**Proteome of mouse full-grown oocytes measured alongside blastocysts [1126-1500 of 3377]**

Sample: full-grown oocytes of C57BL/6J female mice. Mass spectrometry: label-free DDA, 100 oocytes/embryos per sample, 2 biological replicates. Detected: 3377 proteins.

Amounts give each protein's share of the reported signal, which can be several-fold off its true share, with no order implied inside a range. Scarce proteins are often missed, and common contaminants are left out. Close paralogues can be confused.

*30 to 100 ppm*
  ATP-binding cassette sub-family E member 1 (Abce1)
  ATP-binding cassette sub-family F member 1 (Abcf1)
  3-ketoacyl-CoA thiolase, mitochondrial (Acaa2)
  Very long-chain specific acyl-CoA dehydrogenase, mitochondrial (Acadvl)
  Acetyl-CoA acetyltransferase, cytosolic (Acat2)
  Medium-chain acyl-CoA ligase ACSF2, mitochondrial (Acsf2)
  Long-chain-fatty-acid--CoA ligase 4 (Acsl4)
  Actin-like protein 6A (Actl6a)
  ATPase family gene 2 protein homolog A (Afg2a)
  Arf-GAP domain and FG repeat-containing protein 1 (Agfg1)
  Alkyldihydroxyacetonephosphate synthase, peroxisomal (Agps)
  AH receptor-interacting protein (Aip)
  Delta-aminolevulinic acid dehydratase (Alad)
  Aldehyde dehydrogenase family 16 member A1 (Aldh16a1)
  Aldehyde dehydrogenase family 3 member A2 (Aldh3a2)
  N-acetylglucosamine-6-phosphate deacetylase (Amdhd2)
  AP-1 complex subunit gamma-1 (Ap1g1)
  AP-3 complex subunit beta-1 (Ap3b1)
  AP-3 complex subunit delta-1 (Ap3d1)
  MICOS complex subunit Mic27 (Apool)
  Adenine phosphoribosyltransferase (Aprt)
  ADP-ribosylation factor 6 (Arf6)
  Rho GTPase-activating protein 1 (Arhgap1)
  Rho GTPase-activating protein 12 (Arhgap12)
  Rho guanine nucleotide exchange factor 16 (Arhgef16)
  Rho guanine nucleotide exchange factor 7 (Arhgef7)
  ADP-ribosylation factor-like protein 1 (Arl1)
  ADP-ribosylation factor-like protein 2 (Arl2)
  Armadillo repeat-containing protein 1 (Armc1)
  Actin-related protein 2/3 complex subunit 4 (Arpc4)
  cAMP-regulated phosphoprotein 19 (Arpp19)
  ATPase family AAA domain-containing protein 3A (Atad3a)
  Autophagy-related protein 2 homolog A (Atg2a)
  ATP synthase F(1) complex subunit delta, mitochondrial (Atp5f1d)
  ATP synthase F(0) complex subunit e, mitochondrial (Atp5me)
  ATP synthase F(0) complex subunit f, mitochondrial (Atp5mf)
  ATP synthase F(0) complex subunit g, mitochondrial (Atp5mg)
  ATP synthase peripheral stalk subunit b, mitochondrial (Atp5pb)
  V-type proton ATPase 16 kDa proteolipid subunit c (Atp6v0c)
  B-cell receptor-associated protein 31 (Bcap31)
  Beclin-1 (Becn1)
  Bridging integrator 2 (Bin2)
  Dual E2 ubiquitin-conjugating enzyme/E3 ubiquitin-protein ligase BIRC6 (Birc6)
  BCL2/adenovirus E1B 19 kDa protein-interacting protein 3-like (Bnip3l)
  Mitotic checkpoint protein BUB3 (Bub3)
  eIF5-mimic protein 2 (Bzw1)
  Calcium-binding protein 39 (Cab39)
  Calcium-binding protein 39-like (Cab39l)
  Calcyclin-binding protein (Cacybp)
  Calbindin (Calb1)
  Calmodulin-regulated spectrin-associated protein 3 (Camsap3)
  Calpain-1 catalytic subunit (Capn1)
  Chromobox protein homolog 1 (Cbx1)
  CD2-associated protein (Cd2ap)
  Clathrin interactor 1 (Clint1)
  CCHC-type zinc finger nucleic acid binding protein (Cnbp)
  Cytosolic non-specific dipeptidase (Cndp2)
  Protein cornichon homolog 1 (Cnih1)
  CCR4-NOT transcription complex subunit 11 (Cnot11)
  Conserved oligomeric Golgi complex subunit 5 (Cog5)
  Collagen alpha-6(VI) chain (Col6a6)
  COP9 signalosome complex subunit 7b (Cops7b)
  COP9 signalosome complex subunit 9 (Cops9)
  Cytochrome c oxidase copper chaperone (Cox17)
  Adapter molecule crk (Crk)
  Ketimine reductase mu-crystallin (Crym)
  Casein kinase II subunit beta (Csnk2b)
  Cleavage stimulation factor subunit 2 (Cstf2)
  Catenin delta-1 (Ctnnd1)
  Cullin-3 (Cul3)
  Cullin-4A (Cul4a)
  Cytochrome c1, heme protein, mitochondrial (Cyc1)
  Disabled homolog 2 (Dab2)
  Dolichyl-diphosphooligosaccharide--protein glycosyltransferase subunit DAD1 (Dad1)
  Drebrin-like protein (Dbnl)
  DDB1- and CUL4-associated factor 11 (Dcaf11)
  dCTP pyrophosphatase 1 (Dctpp1)
  Spliceosome RNA helicase Ddx39b (Ddx39b)
  Probable ATP-dependent RNA helicase DDX5 (Ddx5)
  Sphingolipid delta(4)-desaturase DES1 (Degs1)
  Dihydroorotate dehydrogenase (quinone), mitochondrial (Dhodh)
  ATP-dependent RNA helicase A (Dhx9)
  Divergent protein kinase domain 2A (Dipk2a)
  Disks large-associated protein 5 (Dlgap5)
  DnaJ homolog subfamily C member 3 (Dnajc3)
  Aspartyl aminopeptidase (Dnpep)
  Dipeptidyl peptidase 3 (Dpp3)
  Dynein light chain Tctex-type 1 (Dynlt1)
  Enoyl-CoA hydratase domain-containing protein 3, mitochondrial (Echdc3)
  Elongation factor-like GTPase 1 (Efl1)
  Eukaryotic translation initiation factor 2A (Eif2a)
  Eukaryotic translation initiation factor 3 subunit E (Eif3e)
  Eukaryotic translation initiation factor 3 subunit H (Eif3h)
  Eukaryotic initiation factor 4A-III (Eif4a3)
  Eukaryotic translation initiation factor 5B (Eif5b)
  Zinc phosphodiesterase ELAC protein 2 (Elac2)
  Epidermal growth factor receptor substrate 15 (Eps15)
  Endoplasmic reticulum lectin 1 (Erlec1)
  ERO1-like protein beta (Ero1b)
  Protein FAM107B (Fam107b)
  Protein FAM177A1 (Fam177a1)
  Protein FAM83G (Fam83g)
  Protein FAM98A (Fam98a)
  Phenylalanine--tRNA ligase alpha subunit (Farsa)
  Phenylalanine--tRNA ligase beta subunit (Farsb)
  F-box only protein 30 (Fbxo30)
  F-box only protein 38 (Fbxo38)
  Mitochondrial fission 1 protein (Fis1)
  Peptidyl-prolyl cis-trans isomerase FKBP3 (Fkbp3)
  Peptidyl-prolyl cis-trans isomerase FKBP8 (Fkbp8)
  Protein flightless-1 homolog (Flii)
  Focadhesin (Focad)
  Ferritin heavy chain (Fth1)
  Trifunctional purine biosynthetic protein adenosine-3 (Gart)
  FAD-linked sulfhydryl oxidase ALR (Gfer)
  Elongation factor G, mitochondrial (Gfm1)
  Glyoxalase domain-containing protein 4 (Glod4)
  Glia maturation factor beta (Gmfb)
  Guanine nucleotide-binding protein subunit alpha-11 (Gna11)
  Golgin subfamily A member 4 (Golga4)
  Golgi reassembly-stacking protein 2 (Gorasp2)
  Glutathione peroxidase 3 (Gpx3)
  GrpE protein homolog 1, mitochondrial (Grpel1)
  Eukaryotic peptide chain release factor GTP-binding subunit ERF3B (Gspt2)
  G2 and S phase-expressed protein 1 (Gtse1)
  Protein deacetylase HDAC6 (Hdac6)
  Hephaestin (Heph)
  Huntingtin-interacting protein 1-related protein (Hip1r)
  High mobility group protein B1 (Hmgb1)
  Heterogeneous nuclear ribonucleoprotein D0 (Hnrnpd)
  Heterogeneous nuclear ribonucleoprotein U (Hnrnpu)
  Heterogeneous nuclear ribonucleoprotein U-like protein 2 (Hnrnpul2)
  Iron-sulfur cluster co-chaperone protein HscB (Hscb)
  Hsp70-binding protein 1 (Hspbp1)
  Serine protease HTRA2, mitochondrial (Htra2)
  Huntingtin-interacting protein K (Hypk)
  Immunoglobulin superfamily member 3 (Igsf3)
  Interleukin enhancer-binding factor 2 (Ilf2)
  Integrin alpha-2 (Itga2)
  Integrin alpha-V (Itgav)
  Inosine triphosphate pyrophosphatase (Itpa)
  Lysine--tRNA ligase (Kars1)
  Kinesin-like protein KIF2A (Kif2a)
  Kelch-like protein 8 (Klhl8)
  Importin subunit alpha-3 (Kpna4)
  Serine beta-lactamase-like protein LACTB, mitochondrial (Lactb)
  Ragulator complex protein LAMTOR3 (Lamtor3)
  LanC-like protein 2 (Lancl2)
  Lysosomal-associated transmembrane protein 4B (Laptm4b)
  Leucine--tRNA ligase, cytoplasmic (Lars1)
  Delta(14)-sterol reductase LBR (Lbr)
  Protein ERGIC-53 (Lman1)
  Leucine-rich repeat-containing protein 40 (Lrrc40)
  Protein LSM14 homolog A (Lsm14a)
  U6 snRNA-associated Sm-like protein LSm3 (Lsm3)
  U6 snRNA-associated Sm-like protein LSm4 (Lsm4)
  Acyl-protein thioesterase 2 (Lypla2)
  Alpha-mannosidase 2C1 (Man2c1)
  Mitogen-activated protein kinase 3 (Mapk3)
  Microtubule-associated protein RP/EB family member 1 (Mapre1)
  Myristoylated alanine-rich C-kinase substrate (Marcks)
  Methionine--tRNA ligase, cytoplasmic (Mars1)
  Matrin-3 (Matr3)
  DNA replication licensing factor MCM2 (Mcm2)
  DNA replication licensing factor MCM5 (Mcm5)
  DNA replication licensing factor MCM6 (Mcm6)
  DNA replication licensing factor MCM7 (Mcm7)
  Mitochondrial fission factor (Mff)
  Mitofusin-1 (Mfn1)
  Melanoma inhibitory activity protein 2 (Mia2)
  Migration and invasion enhancer 1 (Mien1)
  Ubiquitin carboxyl-terminal hydrolase MINDY-3 (Mindy3)
  Malectin (Mlec)
  MOB-like protein phocein (Mob4)
  Mannose-6-phosphate isomerase (Mpi)
  B-lymphocyte antigen CD20 (Ms4a1)
  Mitochondrial peptide methionine sulfoxide reductase (Msra)
  ATP synthase F(0) complex subunit 8 (Mtatp8)
  Mitochondrial carrier homolog 1 (Mtch1)
  Cytochrome c oxidase subunit 1 (Mtco1)
  Phosphatidylinositol-3-phosphate phosphatase MTMR7 (Mtmr7)
  Serine/threonine-protein kinase mTOR (Mtor)
  Metaxin-1 (Mtx1)
  Metaxin-2 (Mtx2)
  Unconventional myosin-Ie (Myo1e)
  N-alpha-acetyltransferase 15, NatA auxiliary subunit (Naa15)
  N-alpha-acetyltransferase 30 (Naa30)
  N-alpha-acetyltransferase 35, NatC auxiliary subunit (Naa35)
  Nicotinate phosphoribosyltransferase (Naprt)
  Protein NATD1 (Natd1)
  ATP-dependent (S)-NAD(P)H-hydrate dehydratase (Naxd)
  Nicastrin (Ncstn)
  NEDD4 family-interacting protein 1 (Ndfip1)
  NADH dehydrogenase [ubiquinone] 1 alpha subcomplex subunit 8 (Ndufa8)
  Acyl carrier protein, mitochondrial (Ndufab1)
  Protein arginine methyltransferase NDUFAF7, mitochondrial (Ndufaf7)
  NADH dehydrogenase [ubiquinone] iron-sulfur protein 3, mitochondrial (Ndufs3)
  NADH dehydrogenase [ubiquinone] flavoprotein 2, mitochondrial (Ndufv2)
  Ubiquitin-like protein NEDD8 (Nedd8)
  Peptide-N(4)-(N-acetyl-beta-glucosaminyl)asparagine amidase (Ngly1)
  Na(+)/H(+) exchange regulatory cofactor NHE-RF1 (Nherf1)
  NHL repeat-containing protein 2 (Nhlrc2)
  Omega-amidase NIT2 (Nit2)
  NACHT, LRR and PYD domains-containing protein 4E (Nlrp4e)
  Homeobox protein NOBOX (Nobox)
  Non-POU domain-containing octamer-binding protein (Nono)
  Peroxisomal coenzyme A diphosphatase NUDT7 (Nudt7)
  Nuclear pore complex protein Nup107 (Nup107)
  Nuclear pore complex protein Nup133 (Nup133)
  Nuclear pore complex protein Nup155 (Nup155)
  Nuclear pore complex protein Nup214 (Nup214)
  Nuclear pore glycoprotein p62 (Nup62)
  UDP-N-acetylglucosamine--peptide N-acetylglucosaminyltransferase 110 kDa subunit (Ogt)
  Obg-like ATPase 1 (Ola1)
  Oocyte-secreted protein 2 (Oosp2)
  Serine/threonine-protein kinase OSR1 (Oxsr1)
  Polyadenylate-binding protein-interacting protein 2B (Paip2b)
  Serine/threonine-protein kinase PAK 2 (Pak2)
  Pantothenate kinase 3 (Pank3)
  Poly [ADP-ribose] polymerase 1 (Parp1)
  Protein mono-ADP-ribosyltransferase PARP4 (Parp4)
  Protein PBDC1 (Pbdc1)
  Pterin-4-alpha-carbinolamine dehydratase (Pcbd1)
  Propionyl-CoA carboxylase beta chain, mitochondrial (Pccb)
  Pericentriolar material 1 protein (Pcm1)
  Prenylcysteine oxidase 1 (Pcyox1)
  cGMP-inhibited 3',5'-cyclic phosphodiesterase 3A (Pde3a)
  Pyruvate dehydrogenase protein X component, mitochondrial (Pdhx)
  Chronophin (Pdxp)
  Serine/threonine-protein phosphatase PGAM5, mitochondrial (Pgam5)
  Phosphopentomutase (Pgm2)
  Membrane-associated progesterone receptor component 1 (Pgrmc1)
  Membrane-associated progesterone receptor component 2 (Pgrmc2)
  Phosphatidylinositol-binding clathrin assembly protein (Picalm)
  Phosphatidylinositol 3-kinase catalytic subunit type 3 (Pik3c3)
  Peptidyl-prolyl cis-trans isomerase NIMA-interacting 4 (Pin4)
  Phosphatidylserine decarboxylase proenzyme, mitochondrial (Pisd)
  PITH domain-containing protein 1 (Pithd1)
  Plectin (Plec)
  Liprin-beta-2 (Ppfibp2)
  Protein phosphatase 1B (Ppm1b)
  Protein phosphatase 1H (Ppm1h)
  Protoporphyrinogen oxidase (Ppox)
  Serine/threonine-protein phosphatase 2A 56 kDa regulatory subunit gamma isoform (Ppp2r5c)
  Serine/threonine-protein phosphatase 4 catalytic subunit (Ppp4c)
  Serine/threonine-protein phosphatase 4 regulatory subunit 1 (Ppp4r1)
  Serine/threonine-protein phosphatase 6 regulatory subunit 1 (Ppp6r1)
  Guanine nucleotide-exchange factor SEC12 (Preb)
  Prostacyclin synthase (Ptgis)
  Prostaglandin reductase 1 (Ptgr1)
  Serine/threonine-protein phosphatase 2A activator (Ptpa)
  Tyrosine-protein phosphatase non-receptor type 18 (Ptpn18)
  Putative peptidyl-tRNA hydrolase PTRHD1 (Ptrhd1)
  Glycogen phosphorylase, brain form (Pygb)
  Ras-related protein Rab-10 (Rab10)
  Ras-related protein Rab-22A (Rab22a)
  Ras-related protein Rab-5A (Rab5a)
  Ras-related protein Rab-9A (Rab9a)
  Rab GTPase-activating protein 1 (Rabgap1)
  Geranylgeranyl transferase type-2 subunit alpha (Rabggta)
  Rac GTPase-activating protein 1 (Racgap1)
  Ras-related protein Ral-A (Rala)
  Ran GTPase-activating protein 1 (Rangap1)
  Ras-related protein Rap-2b (Rap2b)
  Protein RCC2 (Rcc2)
  Reticulocalbin-2 (Rcn2)
  Receptor expression-enhancing protein 2 (Reep2)
  Riboflavin kinase (Rfk)
  Ribonuclease inhibitor (Rnh1)
  Replication protein A 32 kDa subunit (Rpa2)
  Large ribosomal subunit protein uL13 (Rpl13a)
  Large ribosomal subunit protein eL21 (Rpl21)
  Large ribosomal subunit protein eL24 (Rpl24)
  Large ribosomal subunit protein eL28 (Rpl28)
  Large ribosomal subunit protein eL32 (Rpl32)
  Small ribosomal subunit protein uS19 (Rps15)
  Small ribosomal subunit protein uS8 (Rps15a)
  Small ribosomal subunit protein uS12 (Rps23)
  Small ribosomal subunit protein eS24 (Rps24)
  Small ribosomal subunit protein eS26 (Rps26)
  Ribosomal protein S6 kinase alpha-3 (Rps6ka3)
  Ras-related GTP-binding protein A (Rraga/Rragb)
  Ras-related GTP-binding protein C (Rragc)
  Ras-related protein R-Ras2 (Rras2)
  Ribosome-binding protein 1 (Rrbp1)
  RNA 3'-terminal phosphate cyclase (RtcA)
  Phosphatidylinositol-3-phosphatase SAC1 (Sacm1l)
  Scaffold attachment factor B1 (Safb)
  Small COPII coat GTPase SAR1A (Sar1a)
  Secretory carrier-associated membrane protein 3 (Scamp3)
  Sec1 family domain-containing protein 2 (Scfd2)
  Protein transport protein Sec16A (Sec16a)
  Protein transport protein Sec61 subunit beta (Sec61b)
  Protein SET (Set)
  Splicing factor, proline- and glutamine-rich (Sfpq)
  Small glutamine-rich tetratricopeptide repeat-containing protein alpha (Sgta)
  SHC SH2 domain-binding protein 1 (Shcbp1)
  Superkiller complex protein 8 (Skic8)
  Natural resistance-associated macrophage protein 2 (Slc11a2)
  Solute carrier family 12 member 7 (Slc12a7)
  Solute carrier family 25 member 35 (Slc25a35)
  Probable proton-coupled zinc antiporter SLC30A3 (Slc30a3)
  Structural maintenance of chromosomes protein 2 (Smc2)
  Structural maintenance of chromosomes protein 4 (Smc4)
  Acid sphingomyelinase-like phosphodiesterase 3b (Smpdl3b)
  U5 small nuclear ribonucleoprotein 200 kDa helicase (Snrnp200)
  Small nuclear ribonucleoprotein Sm D3 (Snrpd3)
  Sorbin and SH3 domain-containing protein 1 (Sorbs1)
  Spastin (Spast)
  Signal recognition particle receptor subunit beta (Srprb)
  Serine/arginine-rich splicing factor 3 (Srsf3)
  Serine/arginine-rich splicing factor 7 (Srsf7)
  Serine/threonine-protein kinase 24 (Stk24)
  Stomatin (Stom)
  Syntaxin-17 (Stx17)
  Syntaxin-binding protein 2 (Stxbp2)
  Succinate--CoA ligase [ADP/GDP-forming] subunit alpha, mitochondrial (Suclg1)
  DNA repair protein SWI5 homolog (Swi5)
  Synapse-associated protein 1 (Syap1)
  Synaptojanin-1 (Synj1)
  Transaldolase (Taldo1)
  TBC1 domain family member 15 (Tbc1d15)
  Tubulin-specific chaperone C (Tbcc)
  Transferrin receptor protein 1 (Tfrc)
  Threonine synthase-like 1 (Thnsl1)
  Fructose-2,6-bisphosphatase TIGAR (Tigar)
  Mitochondrial import inner membrane translocase subunit Tim13 (Timm13)
  Mitochondrial import inner membrane translocase subunit Tim9 (Timm9)
  Tight junction protein 2 (Tjp2)
  Transmembrane 9 superfamily member 3 (Tm9sf3)
  Transmembrane emp24 domain-containing protein 2 (Tmed2)
  Putative divalent cation/proton antiporter TMEM165 (Tmem165)
  Transmembrane protein 168 (Tmem168)
  Toll-interacting protein (Tollip)
  Trafficking protein particle complex subunit 12 (Trappc12)
  Multifunctional methyltransferase subunit TRM112-like protein (Trmt112)
  Tetratricopeptide repeat protein 38 (Ttc38)
  Tetratricopeptide repeat protein 5 (Ttc5)
  Dual specificity protein kinase TTK (Ttk)
  Titin (Ttn)
  Tubby-related protein 3 (Tulp3)
  Dolichyl-diphosphooligosaccharide--protein glycosyltransferase subunit TUSC3 (Tusc3)
  Thioredoxin (Txn)
  Thioredoxin domain-containing protein 12 (Txndc12)
  Thioredoxin domain-containing protein 17 (Txndc17)
  Thymidylate synthase (Tyms)
  Ubiquitin-associated protein 2-like (Ubap2l)
  Ubiquitin-conjugating enzyme E2 S (Ube2s)
  Ubiquitin-protein ligase E3A (Ube3a)
  Ubiquitin-like protein 4A (Ubl4a)
  UBX domain-containing protein 1 (Ubxn1)
  Ubiquitin carboxyl-terminal hydrolase isozyme L5 (Uchl5)
  Ubiquitin-fold modifier 1 (Ufm1)
  Uridine 5'-monophosphate synthase (Umps)
  Cytochrome b-c1 complex subunit 9 (Uqcr10)
  Ubiquitin carboxyl-terminal hydrolase 19 (Usp19)
  Ubiquitin carboxyl-terminal hydrolase 30 (Usp30)
  Ubiquitin carboxyl-terminal hydrolase 4 (Usp4)
  UV radiation resistance-associated protein (Uvrag)
  Vesicle-associated membrane protein 8 (Vamp8)
  Vesicle-associated membrane protein-associated protein B (Vapb)
  Valine--tRNA ligase (Vars1)
  Vacuolar protein sorting-associated protein 33B (Vps33b)
  Vacuolar protein sorting-associated protein 4A (Vps4a)
  Vacuolar protein sorting-associated protein VTA1 homolog (Vta1)
  Actin nucleation-promoting factor WASL (Wasl)
  WW domain-binding protein 2 (Wbp2)
  WD repeat-containing protein 5 (Wdr5)
  Serine/threonine-protein kinase WNK1 (Wnk1)
  Protein WWC2 (Wwc2)
  X-ray repair cross-complementing protein 5 (Xrcc5)
  X-ray repair cross-complementing protein 6 (Xrcc6)
  Y-box-binding protein 1 (Ybx1)
  YTH domain-containing family protein 2 (Ythdf2)
  Protein zwilch homolog (Zwilch)